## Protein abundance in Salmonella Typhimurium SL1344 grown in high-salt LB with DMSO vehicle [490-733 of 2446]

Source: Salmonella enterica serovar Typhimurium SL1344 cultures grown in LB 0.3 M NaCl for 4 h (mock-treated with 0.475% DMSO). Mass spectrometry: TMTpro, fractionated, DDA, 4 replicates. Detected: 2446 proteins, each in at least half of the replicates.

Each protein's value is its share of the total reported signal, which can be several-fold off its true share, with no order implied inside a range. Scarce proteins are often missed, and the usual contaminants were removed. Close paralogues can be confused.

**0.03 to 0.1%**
{"id": "add", "protein name": "Adenosine deaminase"}
{"id": "apt", "protein name": "adenine phosphoribosyltransferase"}
{"id": "cydD", "protein name": "transport ATP-binding protein CydD"}
{"id": "dacC", "protein name": "D-alanyl-D-alanine carboxypeptidase (penicillin-binding protein 6 precursor)"}
{"id": "dmsB", "protein name": "anaerobic dimethyl sulfoxide reductase chain B"}
{"id": "dnaN", "protein name": "DNA polymerase III beta-subunit"}
{"id": "epd", "protein name": "D-erythrose 4-phosphate dehydrogenase"}
{"id": "fliY", "protein name": "cystine-binding periplasmic protein (FliY)"}
{"id": "FQ312003.1_prot_CBW17339.1_1240", "protein name": "exported protein"}
{"id": "FQ312003.1_prot_CBW18412.1_2318", "protein name": "hypothetical transketolase N-terminal section"}
{"id": "FQ312003.1_prot_CBW18868.1_2776", "protein name": "hypothetical exported protein"}
{"id": "FQ312003.1_prot_CBW20485.1_4399", "protein name": "arginine deiminase"}
{"id": "FQ312003.1_prot_CBW20509.1_4423", "protein name": "conserved hypothetical protein"}
{"id": "FQ312003.1_prot_CBW20521.1_4435", "protein name": "hypothetical inner membrane protein"}
{"id": "ftsY", "protein name": "cell division protein"}
{"id": "glpX", "protein name": "hypothetical glycerol metabolic protein"}
{"id": "gltB", "protein name": "glutamate synthase"}
{"id": "gpsA", "protein name": "glycerol-3-phosphate dehydrogenase"}
{"id": "hemX", "protein name": "uroporphyrinogen III methylase"}
{"id": "hlpA", "protein name": "outer membrane protein OmpH precursor"}
{"id": "hrpA", "protein name": "ATP-dependent helicase HrpA"}
{"id": "lepB", "protein name": "signal peptidase I"}
{"id": "mdoH", "protein name": "Glucans biosynthesis glucosyltransferase H"}
{"id": "mrp", "protein name": "conserved hypothetical protein"}
{"id": "msbA", "protein name": "probable transport ATP-binding protein MsbA"}
{"id": "nadE", "protein name": "NH3-dependent NAD synthetase"}
{"id": "nirB", "protein name": "nitrite reductase large subunit"}
{"id": "nuoI", "protein name": "NADH dehydrogenase I chain I"}
{"id": "otsA", "protein name": "Trehalose-6-phosphate synthase"}
{"id": "pcnB", "protein name": "poly(A) polymerase"}
{"id": "pmbA", "protein name": "PmbA protein"}
{"id": "potD", "protein name": "spermidine/putrescine-binding periplasmic protein precursor"}
{"id": "poxB", "protein name": "pyruvate dehydrogenase"}
{"id": "ppiA", "protein name": "peptidyl-prolyl cis-trans isomerase"}
{"id": "prfC", "protein name": "peptide chain release factor 3"}
{"id": "pssA", "protein name": "CDP-diacylglycerol-serine O-phosphatidyltransferase"}
{"id": "rpl32", "protein name": "50S ribosomal protein L32. Chloroplast 50S ribosomal protein L32."}
{"id": "sdhD", "protein name": "succinate dehydrogenase hydrophobic membrane anchor protein"}
{"id": "slt", "protein name": "lytic murein transglycosylase"}
{"id": "slyD", "protein name": "FKBP-type peptidyl-prolyl cis-trans isomerase"}
{"id": "tyrS", "protein name": "tyrosyl-tRNA synthetase"}
{"id": "ubiE", "protein name": "ubiquinone/menaquinone biosynthesis methyltransferase UbiE"}
{"id": "yceH", "protein name": "conserved hypothetical protein"}
{"id": "yciF", "protein name": "conserved hypothetical protein"}
{"id": "yciL", "protein name": "hypothetical pseudouridine synthase"}
{"id": "ydiJ", "protein name": "conserved hypothetical FAD-binding protein"}
{"id": "yeeX", "protein name": "conserved hypothetical protein"}
{"id": "yfdZ", "protein name": "hypothetical aminotransferase"}
{"id": "yibF", "protein name": "hypothetical glutathione transferase"}
{"id": "yjbJ", "protein name": "conserved hypothetical protein"}
{"id": "yraP", "protein name": "hypothetical protein"}

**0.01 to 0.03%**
{"symbol": "aarF", "protein": "ubiquinone biosynthesis protein"}
{"symbol": "aas", "protein": "2-acylglycerophosphoethanolamine acyl transferase/acyl carrier protein synthetase"}
{"symbol": "aceB", "protein": "malate synthase A"}
{"symbol": "adhC", "protein": "alcohol dehydrogenase class III (ec 1.1.1.1) (glutathione-dependent formaldehyde deh"}
{"symbol": "aer", "protein": "aerotaxis receptor protein"}
{"symbol": "aroA", "protein": "3-phosphoshikimate 1-carboxyvinyltransferase"}
{"symbol": "aroG", "protein": "phospho-2-dehydro-3-deoxyheptonate aldolase (DAHP synthetase) phenylalanine repressible"}
{"symbol": "aroK", "protein": "shikimate kinase I"}
{"symbol": "asd", "protein": "aspartate-semialdehyde dehydrogenase"}
{"symbol": "asnA", "protein": "asparagine synthetase A"}
{"symbol": "atpB", "protein": "ATP synthase A chain"}
{"symbol": "carA", "protein": "carbamoyl-phosphate synthase small chain"}
{"symbol": "cheA", "protein": "chemotaxis protein CheA"}
{"symbol": "cheW", "protein": "purine binding chemotaxis protein"}
{"symbol": "clpP", "protein": "ATP-dependent clp protease proteolytic subunit"}
{"symbol": "cpsB2", "protein": "mannose-1-phosphate guanylyltransferase"}
{"symbol": "crl", "protein": "curlin genes transcriptional activator"}
{"symbol": "cstAa", "protein": "carbon starvation protein A"}
{"symbol": "cybC", "protein": "soluble cytochrome b562"}
{"symbol": "cydC", "protein": "transport ATP-binding protein CydC"}
{"symbol": "deoC", "protein": "deoxyribose-phosphate aldolase"}
{"symbol": "dhaB", "protein": "glycerol dehydratase large subunit"}
{"symbol": "dksA", "protein": "dosage-dependent dnaK suppressor protein"}
{"symbol": "dnaE", "protein": "DNA polymerase III, alpha chain"}
{"symbol": "dnaX", "protein": "DNA polymerase III subunits gamma and tau"}
{"symbol": "dxs", "protein": "1-deoxyxylulose-5-phosphate synthase"}
{"symbol": "edd", "protein": "6-phosphogluconate dehydratase"}
{"symbol": "fabD", "protein": "malonyl CoA-acyl carrier protein transacylase"}
{"symbol": "fadL", "protein": "long-chain fatty acid transport protein precursor"}
{"symbol": "fhuA", "protein": "ferrichrome-iron receptor"}
{"symbol": "fldA", "protein": "flavodoxin 1"}
{"symbol": "fmt", "protein": "methionyl-tRNA formyltransferase"}
{"symbol": "FQ312003.1_prot_CBW16892.1_793", "protein": "HlyD-family secretion protein"}
{"symbol": "FQ312003.1_prot_CBW17355.1_1256", "protein": "conserved hypothetical protein"}
{"symbol": "FQ312003.1_prot_CBW17583.1_1487", "protein": "glycogen debranching protein"}
{"symbol": "FQ312003.1_prot_CBW17584.1_1488", "protein": "hypothetical hydrolase"}
{"symbol": "FQ312003.1_prot_CBW18411.1_2317", "protein": "hypothetical transketolase C-terminal section"}
{"symbol": "FQ312003.1_prot_CBW18511.1_2418", "protein": "conserved hypothetical protein"}
{"symbol": "FQ312003.1_prot_CBW18595.1_2503", "protein": "hypothetical lipoprotein"}
{"symbol": "FQ312003.1_prot_CBW18596.1_2504", "protein": "hypothetical thiosulfate sulfurtransferase"}
{"symbol": "FQ312003.1_prot_CBW18814.1_2722", "protein": "conserved hypothetical protein"}
{"symbol": "frdC", "protein": "fumarate reductase complex subunit C"}
{"symbol": "fucI", "protein": "L-fuculose isomerase"}
{"symbol": "galF", "protein": "UTP-glucose-1-phosphate uridylyltransferase"}
{"symbol": "galK", "protein": "galactokinase"}
{"symbol": "gcvH", "protein": "Glycine cleavage system H protein. Probable glycine cleavage system H protein."}
{"symbol": "gdhA", "protein": "NADP-specific glutamate dehydrogenase"}
{"symbol": "gidA", "protein": "glucose inhibited division protein"}
{"symbol": "glgA", "protein": "glycogen synthase"}
{"symbol": "glk", "protein": "Glucokinase"}
{"symbol": "glnB", "protein": "nitrogen regulatory protein p-II"}
{"symbol": "gloA", "protein": "lactoylglutathione lyase"}
{"symbol": "gltI", "protein": "ABC transporter periplasmic binding protein (glutamate/aspartate?)"}
{"symbol": "glyQ", "protein": "glycine-tRNA synthetase, alpha subunit"}
{"symbol": "gpt", "protein": "xanthine-guanine phosphoribosyltransferase"}
{"symbol": "grxC", "protein": "glutaredoxin 3"}
{"symbol": "gshA", "protein": "Glutamate--cysteine ligase"}
{"symbol": "gshB", "protein": "Glutathione synthetase"}
{"symbol": "hemB", "protein": "delta-aminolevulinic acid dehydratase"}
{"symbol": "hemC", "protein": "porphobilinogen deaminase"}
{"symbol": "hisJ", "protein": "histidine-binding periplasmic protein"}
{"symbol": "hsdM", "protein": "type I restriction enzyme"}
{"symbol": "hsdR", "protein": "type III restriction enzyme"}
{"symbol": "hslO", "protein": "heat shock protein"}
{"symbol": "hslT", "protein": "heat shock protein A"}
{"symbol": "hslV", "protein": "heat shock protein"}
{"symbol": "htpX", "protein": "heat shock protein"}
{"symbol": "hyaB2", "protein": "uptake hydrogenase-1 large subunit"}
{"symbol": "ilvD", "protein": "dihydroxyacid dehydratase"}
{"symbol": "invJ", "protein": "surface presentation of antigens protein (associated with type III secretion and virulence)"}
{"symbol": "lexA", "protein": "LexA repressor"}
{"symbol": "malM", "protein": "maltose operon periplasmic protein"}
{"symbol": "map", "protein": "methionine aminopeptidase"}
{"symbol": "menG", "protein": "menaquinone biosynthesis protein"}
{"symbol": "metL", "protein": "bifunctional aspartokinase II/homoserine dehydrogenase IIcan I wr"}
{"symbol": "mnmA", "protein": "Probable tRNA"}
{"symbol": "mod", "protein": "type III restriction-modification system enzyme (StyLTI) modification methylase"}
{"symbol": "mpl", "protein": "murein peptide ligase"}
{"symbol": "mppA", "protein": "periplasmic murein peptide-binding protein MppA"}
{"symbol": "mtlD", "protein": "mannitol-1-phosphate dehydrogenase"}
{"symbol": "murC", "protein": "UDP-N-acetylmuramate--L-alanine ligase"}
{"symbol": "murE", "protein": "UDP-N-acetylmuramoylalanyl-D-glutamate--2,6-di a minopimelate ligase"}
{"symbol": "nagB", "protein": "glucosamine-6-phosphate deaminase"}
{"symbol": "nanA", "protein": "N-acetylneuraminate lyase"}
{"symbol": "narH", "protein": "respiratory nitrate reductase 1 beta chain"}
{"symbol": "nemA", "protein": "N-ethylmaleimide reductase"}
{"symbol": "nfnB", "protein": "oxygen-insensitive NAD(P)H nitroreductase"}
{"symbol": "nifU", "protein": "NifU-like protein"}
{"symbol": "nlpD", "protein": "lipoprotein NlpD precursor"}
{"symbol": "nrdD", "protein": "anaerobic ribonucleoside-triphosphate reductase"}
{"symbol": "nrdR", "protein": "conserved hypothetical protein"}
{"symbol": "nuoE", "protein": "NADH dehydrogenase I chain E"}
{"symbol": "oafA", "protein": "hypothetical lipopolysaccharide modification acyltransferase"}
{"symbol": "obgE", "protein": "probable GTP-binding protein"}
{"symbol": "osmE", "protein": "osmotically inducible lipoprotein E precursor"}
{"symbol": "parA", "protein": "plasmid partition protein A"}
{"symbol": "parE", "protein": "topoisom"}
{"symbol": "pduB", "protein": "hypothetical propanediol utilization protein PduB"}
{"symbol": "pdxB", "protein": "Erythronate-4-phosphate dehydrogenase"}
{"symbol": "pdxJ", "protein": "Pyridoxal phosphate biosynthetic protein pdxJ"}
{"symbol": "pepT", "protein": "Peptidase T"}
{"symbol": "pfkB", "protein": "6-phosphofructokinase isozyme"}
{"symbol": "phnA", "protein": "conserved hypothetical protein"}
{"symbol": "phoL", "protein": "PhoH-like ATP-binding protein"}
{"symbol": "ppx", "protein": "exopolyphosphatase"}
{"symbol": "pqiB", "protein": "hypothetical secreted protein"}
{"symbol": "prfA", "protein": "peptide chain release factor 1 (RF-1)"}
{"symbol": "proB", "protein": "glutamate 5-kinase"}
{"symbol": "proC", "protein": "pyrroline-5-carboxylate reductase"}
{"symbol": "proP", "protein": "hypothetical amino acid permease"}
{"symbol": "pspA", "protein": "bacteriophage shock protein A"}
{"symbol": "purU", "protein": "formyltetrahydrofolate deformylase"}
{"symbol": "pyrD", "protein": "dihydroorotate dehydrogenase"}
{"symbol": "pyrF", "protein": "Orotidine 5'-phosphate decarboxylase"}
{"symbol": "pyrH", "protein": "Uridylate kinase"}
{"symbol": "rdgC", "protein": "recombination associated protein RdgC"}
{"symbol": "res", "protein": "type III restriction-modification system enzyme (StyLTI) (ec 3.1.21.5)"}
{"symbol": "rfbA", "protein": "TDP-glucose pyrophosphorylase"}
{"symbol": "rfbF", "protein": "glucose-1-phosphate cytidylyltransferase"}
{"symbol": "rfbK", "protein": "phosphomannomutase"}
{"symbol": "rfbP", "protein": "undecaprenyl-phosphate galactosephosphotransferase"}
{"symbol": "rffD", "protein": "UDP-ManNAc dehydrogenase"}
{"symbol": "ribA", "protein": "GTP cyclohydrolase II"}
{"symbol": "rimO", "protein": "conserved"}
{"symbol": "rlmL", "protein": "conserved hypothetical protein"}
{"symbol": "rlpB", "protein": "rare lipoprotein B precursor"}
{"symbol": "rnfC", "protein": "Electron transport complex protein rnfC"}
{"symbol": "rob", "protein": "right origin-binding protein"}
{"symbol": "rpmG", "protein": "50S ribosomal subunit protein L33"}
{"symbol": "rpoZ", "protein": "DNA-directed RNA polymerase omega chain"}
{"symbol": "samB2", "protein": "putative transposase"}
{"symbol": "sdaC", "protein": "serine transporter"}
{"symbol": "serA", "protein": "D-3-phosphoglycerate dehydrogenase"}
{"symbol": "serC", "protein": "phosphoserine aminotransferase"}
{"symbol": "sicA", "protein": "type III secretion-associated chaperone"}
{"symbol": "sipD", "protein": "pathogenicity island 1 Type III secretion system apparatus-part of the Translocon"}
{"symbol": "slyA", "protein": "Transcriptional regulator slyA."}
{"symbol": "spaO", "protein": "surface presentation of antigens protein (associated with type III secretion and virulence)"}
{"symbol": "speB", "protein": "Agmatinase"}
{"symbol": "sptP", "protein": "Type III secretion system effector protein, Inhibits Cdc42 and Ra"}
{"symbol": "tdcG", "protein": "L-serine dehydratase"}
{"symbol": "thiI", "protein": "thiamine biosynthesis protein ThiI"}
{"symbol": "thrA", "protein": "aspartokinase I/homoserine deh"}
{"symbol": "trpS", "protein": "tryptophanyl-tRNA synthetase"}
{"symbol": "tsr", "protein": "methyl-accepting chemotaxis protein"}
{"symbol": "uvrB", "protein": "excision nuclease ABC subunit B"}
{"symbol": "uvrD", "protein": "DNA helicase II"}
{"symbol": "uxaC", "protein": "Uronate isomerase"}
{"symbol": "wzzB", "protein": "lipopolysaccharide O-antigen chain length regulator"}
{"symbol": "xseA", "protein": "Probable exodeoxyribonuclease VII large subunit"}
{"symbol": "ybbK", "protein": "hypothetical membrane protein"}
{"symbol": "ybeL", "protein": "conserved hypothetical protein"}
{"symbol": "ybeX", "protein": "haemolysin-related protein"}
{"symbol": "ybhE", "protein": "conserved hypothetical protein"}
{"symbol": "ybjY", "protein": "hypothetical exported protein"}
{"symbol": "yccW", "protein": "conserved hypothetical protein"}
{"symbol": "ycdW", "protein": "hypothetical 2-hydroxyacid dehydrogenase in phoh-csgg intergenic region"}
{"symbol": "ycdX", "protein": "conserved hypothetical protein"}
{"symbol": "ycfP", "protein": "conserved hypothetical protein"}
{"symbol": "yciE", "protein": "conserved hypothetical protein"}
{"symbol": "yciK", "protein": "hypothetical oxidoreductase"}
{"symbol": "ydcW", "protein": "hypothetical aldehyde dehydrogenase"}
{"symbol": "ydfZ", "protein": "conserved hypothetical protein"}
{"symbol": "ydgJ", "protein": "hypothetical oxidoreductase"}
{"symbol": "ydhD", "protein": "conserved hypothetical protein"}
{"symbol": "yedE", "protein": "hypothetical membrane protein"}
{"symbol": "yeiP", "protein": "elongation factor p-like protein"}
{"symbol": "yfiO", "protein": "outer membrane protein assembly complex subunit yfiO"}
{"symbol": "ygaM", "protein": "conserved hypothetical protein"}
{"symbol": "ygaU", "protein": "conserved hypothetical protein"}
{"symbol": "yggV", "protein": "HAM1 protein homolog."}
{"symbol": "yggX", "protein": "conserved hypothetical protein"}
{"symbol": "ygiC", "protein": "conserved hypothetical protein"}
{"symbol": "ygiM", "protein": "hypothetical signal transduction protein"}
{"symbol": "ygiW", "protein": "possible exported protein"}
{"symbol": "yhgI", "protein": "conserved hypothetical protein"}
{"symbol": "yhiI", "protein": "hypothetical HlyD family secretion protein"}
{"symbol": "yhjG", "protein": "hypothetical membrane protein"}
{"symbol": "yiaF", "protein": "conserved hypothetical protein"}
{"symbol": "yibN", "protein": "hypothetical secreted protein"}
{"symbol": "yihD", "protein": "conserved hypothetical protein"}
{"symbol": "yiiU", "protein": "cell division factor ZapB"}
{"symbol": "yjgA", "protein": "conserved hypothetical protein"}
{"symbol": "yliB", "protein": "hypothetical ABC transporter periplasmic binding protein"}
{"symbol": "yliJ", "protein": "glutathione s-transferase family protein"}
{"symbol": "yneB", "protein": "hypothetical aldolase"}
{"symbol": "ynfB", "protein": "hypothetical secreted protein"}
{"symbol": "yojN", "protein": "hypothetical two-component system sensor kinase"}
{"symbol": "yraM", "protein": "possible exported protein"}
{"symbol": "yrbC", "protein": "possible exported protein"}
{"symbol": "yrbH", "protein": "conserved hypothetical protein"}
{"symbol": "ytfL", "protein": "hypothetical membrane protein"}
{"symbol": "zntA", "protein": "heavy metal-transporting ATPase"}